Title: Rundc3a RUN domain-containing protein 3A in Mus musculus

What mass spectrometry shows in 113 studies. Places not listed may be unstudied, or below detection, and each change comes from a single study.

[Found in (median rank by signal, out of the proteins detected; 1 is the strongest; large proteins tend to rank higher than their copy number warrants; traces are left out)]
primary neurons	no. 1700 of 9200 (1 study)
nucleus accumbens	no. 1400 of 5400 (1 study)
hippocampal neurons	no. 2200 of 7300 (2 studies, 2100 to 2300)
corpus callosum	no. 1800 of 5100 (2 studies, 1300 to 2400)
cerebrospinal fluid	no. 1200 of 2200 (1 study)
prefrontal cortex	no. 2300 of 5600 (4 studies, 1900 to 3300)
cultured hippocampal neurons	no. 2100 of 4400 (1 study)
cerebellum	no. 2700 of 6600 (5 studies, 2400 to 3700)
pancreatic islets	no. 2900 of 7200 (4 studies, 2200 to 4000)
cerebral cortex	no. 2800 of 6700 (8 studies, middle half 2400 to 3200)
cortical neurons (Mus musculus with West Nile virus)	no. 2400 of 4800 (1 study)
hippocampus	no. 2600 of 5300 (22 studies, middle half 2400 to 3000)
striatum	no. 2800 of 6100 (6 studies, 2400 to 3000)
hippocampal CA pyramidal cell layer	no. 2200 of 3800 (1 study)
mixed forebrain culture	no. 2100 of 3300 (1 study)
midbrain	no. 2600 of 5100 (1 study)
brain	no. 2900 of 6000 (23 studies, middle half 2300 to 3000)
cortical neurons	no. 2800 of 5500 (6 studies, 1700 to 3700)
hypothalamus	no. 3000 of 6300 (5 studies, 1800 to 3600)
dorsal root ganglion	no. 3600 of 8800 (2 studies, 3100 to 4100)
thalamus	no. 3800 of 8800 (1 study)
cortex	no. 3000 of 5400 (2 studies, 2700 to 3300)
forebrain excitatory neurons	no. 2900 of 4700 (1 study)
retina	no. 3600 of 6700 (4 studies, 2600 to 4700)
hippocampal graft (Homo sapiens with Mus musculus)	no. 3900 of 7600 (1 study)
MIN6 cells	no. 4100 of 8300 (1 study)
sciatic nerve	no. 4300 of 6800 (2 studies, 4200 to 4300)
liver	no. 5200 of 8500 (2 studies, 3500 to 6900)
kidney	no. 6800 of 11000 (1 study)

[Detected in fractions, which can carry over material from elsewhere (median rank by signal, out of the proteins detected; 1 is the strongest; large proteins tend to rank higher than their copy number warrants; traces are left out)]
inferior colliculus, synaptosome-enriched P2 fraction	no. 960 of 4700 (1 study)
cortical neuron neurites, neurites	no. 1200 of 4500 (1 study)
cortical neuron soma, soma	no. 1500 of 5800 (1 study)

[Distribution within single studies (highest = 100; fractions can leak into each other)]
brain 100, kidney 24, liver 22

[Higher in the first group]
APP NL-G-F knock-in vs wild type, 12 months old [CD11b-positive microglia isolated from cerebrum of mice]: quantified only in APP-KI 12 mo (n=3)
E15.5 vs E14 [neocortex lysate of CD-1 mice]: 2.5-fold (n=3)
beta-cell Vps41 knockout vs floxed control [pancreatic islets of female mice]: 2-fold (n=3)

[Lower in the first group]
cold (5 °C) vs thermoneutral (30 °C), 3 weeks [small-protein-enriched blood plasma of male C57BL/6J mice]: 2-fold (n=8)
type 2 diabetes (DMSO vehicle) vs healthy control [hippocampus of adult mice]: 2.1-fold (n=4)

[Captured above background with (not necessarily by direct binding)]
astrocyte TurboID endfoot pull-down vs tdTomato control pull-down, both PBS-injected [streptavidin pull-downs of biotinylated proteins from isolated cortical blood vessels of adult mice with astrocyte-specific AAV expression]: quantified only in TurboID PBS (n=3)
AP-2 alpha immunoprecipitation vs control IgG immunoprecipitation [anti-AP-2 alpha and control IgG immunoprecipitates from cerebellum of 8-week-old wild-type mice]: quantified only in AP-2 alpha IP (n=4)
TGOLN BioID pull-down vs luciferase BioID control [BioID streptavidin pull-downs from cultured mouse cortical neurons]: 2.6-fold (n=3)
Advillin-Cre TurboID vs Cre-negative control, both given biotin water [streptavidin pull-downs from L3-L5 dorsal root ganglia of adult mice fed biotin water]: 8-fold (n=8)
AP-2α pull-down vs control IgG [anti-AP-2α pull-downs from embryonic mouse telencephalon (cortex) lysates vs anti-IgG pull-downs from embryonic mouse telencephalon (cortex) lysates]: quantified only in AP-2α pull-down (n=5)
TMEM192-3xHA anti-HA LysoIP vs untagged background, cells without human APOE [anti-HA lysosome immunoprecipitates from mouse Neuro-2a neuroblastoma cells]: 23-fold (n=3)
TMEM192-3xHA anti-HA LysoIP vs untagged background, cells expressing human APOE4 [anti-HA lysosome immunoprecipitates from mouse Neuro-2a neuroblastoma cells]: 27-fold (n=3)
Anxa1-Cre APEX2 pull-down vs Cre-negative control, Lrrk2 G2019S vehicle [streptavidin pull-downs of APEX2-biotinylated proteins from the substantia nigra pars compacta of adult mice with Anxa1-Cre-targeted dopamine neurons]: 6.4-fold (n=3)

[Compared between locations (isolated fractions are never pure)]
brain capillary fraction vs whole brain lysate [Mus musculus]: 2.8-fold lower (n=4)
isolated brain endothelial cells vs full brain tissue [Mus musculus]: quantified only in Full brain (n=4)
kidney vs brain [Mus musculus]: 4.3-fold lower (n=2)
liver vs brain [Mus musculus]: 4.6-fold lower (n=2)

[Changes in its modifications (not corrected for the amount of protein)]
S232 phosphorylation (O08576): TrkC D240A;D242A knock-in vs wild type [cortex of 4-6 week-old mice]: 1.7-fold lower (n=4)
S232 phosphorylation (O08576): pilocarpine-induced status epilepticus vs mock treatment, both 4 h after, diazepam given to both [hippocampus of adult male C57BL/6N mice]: 1.3-fold higher (n=4)
S366 phosphorylation (O08576): Fgfr2 lacking exon 18 vs full-length Fgfr2 [mouse NMuMG mammary epithelial cells stably expressing the indicated construct]: 4.4-fold higher (n=4)
S366 phosphorylation (O08576): Fgfr2 lacking exon 18 fused to Bicc1 vs full-length Fgfr2 fused to Bicc1 [mouse NMuMG mammary epithelial cells stably expressing the indicated construct]: 2.3-fold higher (n=3)
S436 phosphorylation (O08576): high KCl (56 mM, 5 min) vs low KCl (5.6 mM, 5 min) [cultured hippocampal neurons from mouse embryos (DIV21)]: 1.7-fold higher (n=4)